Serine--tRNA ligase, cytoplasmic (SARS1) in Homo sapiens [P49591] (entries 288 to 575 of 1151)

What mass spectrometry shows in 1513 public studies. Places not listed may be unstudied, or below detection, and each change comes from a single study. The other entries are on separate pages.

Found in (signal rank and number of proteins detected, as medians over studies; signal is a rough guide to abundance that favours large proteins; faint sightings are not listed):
  cytotrophoblast progenitor cells [#500 of 2900 (1 study)]
  trophectoderm stem cells [#510 of 3000 (1 study)]
  SeAx cells [#550 of 3500 (1 study)]
  pancreatic tumor [#660 of 5100 (4 studies, 550 to 860)]
  lung endothelial cells [#860 of 8500 (1 study)]
  colon goblet cells [#770 of 6800 (1 study)]
  blood outgrowth endothelial cells [#850 of 8300 (1 study)]
  paraganglioma [#550 of 3500 (1 study)]
  fibroblasts (Homo sapiens with Murine respirovirus) [#800 of 7300 (1 study)]
  colorectal tumor [#600 of 4000 (5 studies, 380 to 1300)]
  U2OS cells [#670 of 5000 (19 studies, middle half 510 to 720)]
  AMO-1 cells [#590 of 3900 (2 studies, 570 to 620)]
  Hep3B2.1-7 cells [#770 of 6600 (1 study)]
  iPSC-derived astrocytes [#780 of 6800 (4 studies, 400 to 1100)]
  SU-DIPGXIII cells [#490 of 2600 (1 study)]
  HCT116 cells [#690 of 5300 (33 studies, middle half 460 to 860)]
  HMC3 cells [#860 of 8100 (2 studies, 780 to 930)]
  hippocampal graft (Homo sapiens with Mus musculus) [#830 of 7600 (1 study)]
  A549-hACE2 cells (Homo sapiens with Severe acute respiratory syndrome coronavirus 2) [#780 of 6700 (1 study)]
  CD4+ T cells [#690 of 5200 (4 studies, 400 to 2200)]
  heart left ventricle [#710 of 5500 (3 studies, 700 to 930)]
  brain endothelial cells [#880 of 8500 (1 study)]
  ovarian tumor [#820 of 7300 (3 studies, 710 to 850)]
  low-density neutrophils [#550 of 3200 (1 study)]
  lung adenocarcinoma cells [#720 of 5600 (3 studies, 560 to 970)]
  SUP-T1 cells [#500 of 2700 (2 studies, 440 to 570)]
  liver spheroids [#590 of 3700 (2 studies, 390 to 790)]
  cerebral cortex [#660 of 4600 (6 studies, 370 to 950)]
  parietal cortex [#590 of 3700 (1 study)]
  MelJuSo cells [#690 of 5000 (2 studies, 660 to 710)]
  pluripotent stem cell-derived neurons [#620 of 4100 (1 study)]
  HFF-1 cells [#670 of 4700 (4 studies, 540 to 950)]
  DAOY cells [#750 of 5900 (2 studies, 510 to 990)]
  SH-SY5Y cells [#820 of 7100 (15 studies, middle half 700 to 1000)]
  lateral ganglionic eminence [#270 of 770 (1 study)]
  ChiPS4 cells [#610 of 3900 (1 study)]
  LS174T cells [#680 of 4700 (2 studies, 660 to 690)]
  thymus [#550 of 3100 (1 study)]
  blood platelets [#500 of 2600 (4 studies, 320 to 560)]
  MDA-MB-415 cells [#630 of 4000 (1 study)]
  acute myeloid leukemia cells [#650 of 4300 (1 study)]
  A549-hACE2 cells [#810 of 6700 (1 study)]
  BT-474 cells [#760 of 5800 (4 studies, 380 to 1100)]
  HPNE cells [#700 of 4900 (1 study)]
  92-1 cells [#540 of 2900 (1 study)]
  aortic smooth muscle cells [#720 of 5300 (1 study)]
  induced regulatory T cells [#590 of 3500 (1 study)]
  dentate gyrus [#700 of 4900 (1 study)]
  ES-2 cells [#700 of 4800 (1 study)]
  glioblastoma stem cells [#590 of 3400 (1 study)]
  Expi293F cells [#590 of 3400 (1 study)]
  OSU-CLL cells [#290 of 840 (1 study)]
  blastocyst [#770 of 5800 (1 study)]
  dermal fibroblasts [#740 of 5300 (10 studies, middle half 550 to 870)]
  A375R cells [#760 of 5600 (1 study)]
  HEK293T cells (Homo sapiens with Human immunodeficiency virus 1) [#280 of 800 (1 study)]
  premotor cortex [#610 of 3700 (1 study)]
  HT-29 cells [#850 of 7100 (6 studies, 480 to 1400)]
  hTERT RPE-1 cells [#850 of 7100 (3 studies, 520 to 890)]
  adipose tissue mast cells [#550 of 3000 (1 study)]
  MRC-5 cells [#500 of 2400 (2 studies, 440 to 550)]
  dorsal subventricular zone [#280 of 770 (1 study)]
  stem cell-derived islets [#690 of 4700 (1 study)]
  KBM-7 cells [#880 of 7500 (1 study)]
  CD34+ hematopoietic stem/progenitor cells [#850 of 7000 (1 study)]
  iPSC-derived podocytes [#590 of 3400 (1 study)]
  cortical neurons [#470 of 2200 (1 study)]
  perirhinal cortex [#710 of 4900 (1 study)]
  pancreatic islets [#700 of 4700 (3 studies, 390 to 960)]
  CD4+ CAR-T cells [#730 of 5100 (1 study)]
  aortic endothelial cells [#800 of 6100 (2 studies, 670 to 940)]
  U937 cells [#750 of 5400 (6 studies, 270 to 1400)]
  gastric cancer cell lines [#890 of 7500 (1 study)]
  cardiac endothelial cells [#940 of 8400 (1 study)]
  skin mast cells [#560 of 2900 (1 study)]
  imBMEP-A cells [#610 of 3500 (1 study)]
  UMRC-2 cells [#500 of 2400 (1 study)]
  AC16 cells (Homo sapiens with Severe acute respiratory syndrome coronavirus 2) [#680 of 4400 (1 study)]
  LNCaP-abl cells [#450 of 1900 (1 study)]
  H9 embryonic stem cells [#700 of 4600 (1 study)]
  JHOC-5 cells [#860 of 6900 (2 studies, 780 to 930)]
  OVSAHO cells [#730 of 5000 (1 study)]
  brain [#710 of 4700 (5 studies, 560 to 870)]
  astrocytes (Homo sapiens with Severe acute respiratory syndrome coronavirus 2) [#780 of 5600 (1 study)]
  kidney endothelial cells [#960 of 8500 (1 study)]
  substantia nigra [#590 of 3200 (4 studies, 430 to 1000)]
  stratum corneum [#620 of 3500 (1 study)]
  MNT-1 cells [#790 of 5800 (2 studies, 740 to 840)]
  pancreatic duct-like organoids [#680 of 4200 (1 study)]
  T cells [#640 of 3700 (7 studies, 440 to 1100)]
  CD8+ T cell clones [#560 of 2800 (1 study)]
  HEL92.1.7 cells [#800 of 5800 (1 study)]
  frontal lobe [#570 of 3000 (1 study)]
  ABC-1 cells [#600 of 3300 (1 study)]
  iris [#550 of 2800 (1 study)]
  NT2 cells [#820 of 6100 (2 studies, 690 to 960)]
  iPSC-derived retinal pigment epithelium [#920 of 7600 (1 study)]
  SCC13 cells [#700 of 4400 (1 study)]
  UPMM2 cells [#580 of 3000 (1 study)]
  H1792 cells [#570 of 2900 (1 study)]
  HFF-1 cells (Homo sapiens with Monkeypox virus) [#580 of 3000 (1 study)]
  NUGC cells [#500 of 2200 (1 study)]
  oral squamous cell carcinoma [#720 of 4600 (1 study)]
  AGS cells [#780 of 5300 (3 studies, 660 to 1100)]
  THP-1 cells [#710 of 4400 (20 studies, middle half 550 to 1100)]
  bone marrow plasma cells [#750 of 4900 (2 studies)]
  SUM159PT cells [#800 of 5600 (4 studies, 620 to 960)]
  triple-negative breast cancer cells [#510 of 2300 (1 study)]
  myospheres [#540 of 2500 (1 study)]
  occipital cortex [#670 of 3800 (1 study)]
  teratoma [#630 of 3400 (1 study)]
  frontal cortex [#640 of 3500 (6 studies, 410 to 840)]
  cortical plate [#550 of 2600 (1 study)]
  hESC-derived organoids [#920 of 7200 (1 study)]
  T24 cells [#720 of 4400 (4 studies, 470 to 1000)]
  embryoid bodies [#930 of 7200 (1 study)]
  ML-2 cells [#830 of 5800 (1 study)]
  SK-HEP-1 cells [#660 of 3600 (1 study)]
  brown adipocytes [#610 of 3100 (1 study)]
  cerebellum [#670 of 3700 (5 studies, 400 to 1000)]
  C3A cells [#650 of 3400 (1 study)]
  SF188 cells [#580 of 2800 (1 study)]
  neuroepithelial stem cells [#630 of 3200 (1 study)]
  brainstem [#700 of 4000 (1 study)]
  SK-MEL-147 cells [#990 of 8000 (1 study)]
  KARPAS-45 cells [#640 of 3400 (1 study)]
  glioblastoma [#630 of 3200 (7 studies, 320 to 960)]
  temporal lobe [#680 of 3800 (1 study)]
  exocrine pancreas parenchyma [#550 of 2500 (1 study)]
  T47D cells [#730 of 4300 (8 studies, middle half 480 to 910)]
  KGN cells [#710 of 4100 (3 studies, 450 to 770)]
  MV4-11 cells [#890 of 6300 (6 studies, 510 to 1200)]
  hepatic progenitor cells [#650 of 3400 (1 study)]
  intermediate monocytes [#720 of 4100 (1 study)]
  medial ganglionic eminence [#310 of 760 (1 study)]
  SNU-475 cells [#360 of 1000 (1 study)]
  HEK293A cells [#740 of 4400 (1 study)]
  HSMM-C3 cells [#720 of 4100 (1 study)]
  THP-1 macrophages [#640 of 3200 (11 studies, middle half 540 to 720)]
  NCI-H2030 cells [#840 of 5600 (2 studies, 840 to 850)]
  Kasumi-1 cells [#750 of 4500 (3 studies, 710 to 950)]
  testis [#700 of 3900 (2 studies, 650 to 750)]
  WPMY-1 cells [#620 of 3100 (1 study)]
  NCI-H1568 cells [#950 of 7200 (1 study)]
  HepG2 cells [#870 of 6000 (20 studies, middle half 720 to 990)]
  peripheral blood mononuclear cells [#870 of 5900 (5 studies, 340 to 1000)]
  LUHMES cells [#780 of 4700 (2 studies, 620 to 930)]
  pancreatic tumor stroma [#500 of 1900 (1 study)]
  iPSC-derived cardiomyocytes [#770 of 4600 (8 studies, middle half 430 to 1000)]
  tear fluid [#590 of 2700 (6 studies, 320 to 930)]
  Huh7 cells (Homo sapiens with SARS coronavirus) [#910 of 6500 (1 study)]
  platelets [#630 of 3100 (7 studies, 500 to 740)]
  hepatocyte spheroids [#640 of 3200 (3 studies, 530 to 820)]
  left atrium [#830 of 5300 (1 study)]
  lung tumor [#780 of 4700 (5 studies, 670 to 1400)]
  AsPC-1 cells [#720 of 4000 (3 studies, 680 to 830)]
  epithelial cells [#610 of 2900 (1 study)]
  activated CD4+ T cells [#670 of 3400 (1 study)]
  bronchial epithelial cells [#700 of 3700 (3 studies, 520 to 890)]
  jejunal enteroids [#940 of 6700 (1 study)]
  colon organoids [#670 of 3300 (3 studies, 560 to 740)]
  MUTZ-3 cells [#740 of 4200 (1 study)]
  kidney tubulointerstitium [#950 of 6800 (1 study)]
  pancreatic stroma [#520 of 2000 (1 study)]
  cerebellar cortex [#390 of 1100 (2 studies, 340 to 440)]
  A-498 cells [#850 of 5300 (2 studies, 770 to 920)]
  placenta [#460 of 1600 (3 studies, 430 to 1100)]
  embryonic stem cells [#980 of 7100 (6 studies, 470 to 1600)]
  peripheral blood leukocytes [#740 of 4100 (1 study)]
  pelvis [#870 of 5400 (1 study)]
  KURAMOCHI cells [#840 of 5100 (1 study)]
  oocytes [#510 of 1900 (1 study)]
  dermal microvascular endothelial cells [#960 of 6700 (2 studies, 590 to 1300)]
  leukemic stem/progenitor cells [#1000 of 7800 (1 study)]
  skin [#690 of 3400 (11 studies, middle half 630 to 790)]
  Huh7 cells (Homo sapiens with Severe acute respiratory syndrome coronavirus 2) [#910 of 5900 (2 studies, 750 to 1100)]
  meningioma [#550 of 2100 (1 study)]
  KM12 cells [#880 of 5500 (2 studies, 710 to 1000)]
  cancer cell lines [#990 of 6900 (2 studies, 750 to 1200)]
  Caco-2 cells [#800 of 4500 (7 studies, 350 to 990)]
  high-grade glioma [#700 of 3500 (2 studies, 550 to 860)]
  coronary artery endothelial cells [#750 of 3900 (4 studies, 480 to 910)]
  jejunal mucosa [#960 of 6400 (1 study)]
  chronic lymphocytic leukemia cells [#740 of 3800 (3 studies, 360 to 1500)]
  brain organoids (Homo sapiens with Oropouche virus) [#870 of 5200 (1 study)]
  synovial fibroblasts [#770 of 4100 (2 studies, 550 to 980)]
  P12-ICHIKAWA cells [#690 of 3300 (1 study)]
  mature monocyte-derived dendritic cells (Homo sapiens with human herpesvirus 2) [#740 of 3800 (1 study)]
  podocytes [#620 of 2700 (2 studies, 570 to 670)]
  urothelial tumoroids [#740 of 3800 (1 study)]
  blood neutrophils [#750 of 3900 (8 studies, middle half 670 to 850)]
  ileum [#720 of 3500 (1 study)]
  HK-2 cells (Homo sapiens with Severe acute respiratory syndrome coronavirus 2) [#800 of 4300 (1 study)]
  right atrium [#880 of 5200 (2 studies, 840 to 920)]
  SNU-C5 cells (Homo sapiens with Escherichia coli) [#1200 of 9100 (1 study)]
  pheochromocytoma cells [#730 of 3600 (1 study)]
  SU.86.86 cells [#1100 of 7900 (1 study)]
  mature monocyte-derived dendritic cells (Homo sapiens with human herpesvirus 1) [#750 of 3800 (1 study)]
  striatum [#350 of 840 (1 study)]
  spinal cord [#350 of 820 (1 study)]
  hippocampus [#790 of 4100 (4 studies, 270 to 940)]
  foreskin fibroblasts [#670 of 3000 (3 studies, 430 to 720)]
  LX-2 cells [#1000 of 7300 (2 studies, 1000 to 1100)]
  keratinocytes [#790 of 4100 (6 studies, 400 to 940)]
  melanoma [#1100 of 7300 (3 studies, 540 to 1100)]
  astrocytes (Homo sapiens with Human immunodeficiency virus 1 with Severe acute respiratory syndrome coronavirus 2) [#920 of 5600 (1 study)]
  neural stem cells [#1100 of 8400 (2 studies, 690 to 1600)]
  Caki-1 cells [#650 of 2800 (2 studies, 590 to 710)]
  nasal mucosa [#780 of 4000 (1 study)]
  monocyte-derived mature dendritic cells (Homo sapiens with Human alphaherpesvirus 1) [#770 of 3900 (1 study)]
  monocyte-derived mature dendritic cells [#770 of 3900 (1 study)]
  anus [#630 of 2600 (1 study)]
  lung [#700 of 3200 (10 studies, middle half 540 to 1000)]
  THP-1 cells (Homo sapiens with Mycobacterium marinum) [#690 of 3100 (1 study)]
  MCF10A cells [#840 of 4500 (10 studies, middle half 620 to 990)]
  low-grade serous ovarian cancer cells [#720 of 3400 (1 study)]
  MOLM-13 cells [#860 of 4800 (4 studies, 590 to 950)]
  tonsil [#750 of 3600 (2 studies, 640 to 860)]
  KG-1 cells [#970 of 6000 (1 study)]
  ovarian carcinoma [#830 of 4400 (1 study)]
  colorectal cancer organoids [#850 of 4600 (4 studies, 520 to 910)]
  skin tumor [#1000 of 6500 (1 study)]
  monocyte-derived mature dendritic cells (Homo sapiens with Human alphaherpesvirus 2) [#780 of 3900 (1 study)]
  mature monocyte-derived dendritic cells [#770 of 3800 (1 study)]
  SIG-M5 cells [#960 of 5800 (1 study)]
  liver [#860 of 4700 (21 studies, middle half 630 to 980)]
  pancreatic tumor epithelium [#710 of 3200 (1 study)]
  MOLT-16 cells [#730 of 3400 (1 study)]
  DKFZ-BT66 cells [#960 of 5700 (1 study)]
  TT cells [#1100 of 8100 (1 study)]
  ALL-SIL cells [#730 of 3300 (1 study)]
  RMG-1 cells [#640 of 2500 (1 study)]
  HCCLM3 cells [#970 of 5800 (1 study)]
  colon [#840 of 4300 (9 studies, middle half 620 to 920)]
  rectal cancer [#810 of 4000 (1 study)]
  menstrual blood-derived mesenchymal stem cells [#460 of 1300 (1 study)]
  MDA-MB-436 cells [#520 of 1600 (1 study)]
  PC-3 and PC-3M cells [#660 of 2600 (1 study)]
  SNU-423 cells [#1000 of 6600 (1 study)]
  cerebellar white matter [#380 of 890 (1 study)]
  amygdala [#530 of 1700 (1 study)]
  microglia [#1100 of 7200 (1 study)]
  SNU-387 cells [#1000 of 6300 (2 studies, 680 to 1400)]
  hCMEC/D3 cells [#960 of 5500 (2 studies)]
  granulosa cells [#820 of 4000 (4 studies, 570 to 1000)]
  VCaP cells [#1000 of 6300 (2 studies, 730 to 1300)]
  U251 cells [#960 of 5400 (3 studies, 590 to 1300)]
  Patu-T cells [#690 of 2800 (1 study)]
  SW1990 cells [#1100 of 7000 (1 study)]
  CHP-212 cells [#580 of 1900 (1 study)]
  EBC-1 cells [#1100 of 7100 (1 study)]
  SNU-C5 cells [#1200 of 8000 (1 study)]
  RPE1 cells [#730 of 3000 (5 studies, 490 to 950)]
  cardiac microtissue [#760 of 3300 (1 study)]
  RC-K8 cells [#1200 of 7800 (1 study)]
  BEAS-2B cells [#950 of 5100 (2 studies, 740 to 1200)]
  HGEK-16 gingival keratinocytes (Homo sapiens with Aggregatibacter aphrophilus) [#770 of 3300 (1 study)]
  prostate [#670 of 2500 (3 studies, 600 to 990)]
  AML blasts [#1000 of 5800 (2 studies, 810 to 1200)]
  umbilical cord blood [#630 of 2200 (1 study)]
  RS4;11 cells [#1000 of 5800 (1 study)]
  1BR3-hTERT cells [#1200 of 7400 (1 study)]
  prostate cancer organoids [#1100 of 7100 (1 study)]
  EA.hy926 cells [#1200 of 7900 (2 studies, 1100 to 1300)]
  KG-1a cells [#1000 of 6000 (1 study)]
  CD34+ bone marrow cells [#860 of 4100 (1 study)]
  prostate cancer cells [#910 of 4500 (4 studies, 650 to 1400)]
  aortic valve [#830 of 3800 (1 study)]
  ACHN cells [#790 of 3400 (1 study)]
  PEER cells [#780 of 3400 (1 study)]
  macrophages [#810 of 3600 (2 studies, 620 to 1000)]
  head and neck squamous cell carcinoma tumor [#1300 of 9200 (1 study)]
  EOL-1 cells [#1000 of 5900 (1 study)]
  A549-ACE2 cells [#1000 of 5700 (3 studies, 590 to 1800)]
  OCI-AML5 cells [#1000 of 5900 (1 study)]
  BJ fibroblasts [#680 of 2500 (1 study)]
  neural stem cell spheroids [#700 of 2600 (1 study)]
  LN-229 cells [#730 of 2900 (1 study)]
  OCI-AML2 cells [#990 of 5200 (2 studies, 880 to 1100)]
  RERF-LC-KJ cells [#780 of 3300 (1 study)]
  giant cell tumor of bone cells [#1200 of 7000 (1 study)]
  pancreatic ductal adenocarcinoma xenograft (Homo sapiens with Mus musculus) [#730 of 2800 (1 study)]
  thyroid [#600 of 1900 (3 studies, 320 to 1000)]
  HCT-15 cells [#1100 of 5900 (2 studies, 600 to 1500)]
  peripheral blood leukemia cells [#1000 of 5600 (3 studies, 880 to 1400)]
  PL-21 cells [#1000 of 5700 (1 study)]
  MM.1S cells [#1000 of 5600 (8 studies, middle half 910 to 1100)]
  RCC4 cells [#1100 of 6300 (1 study)]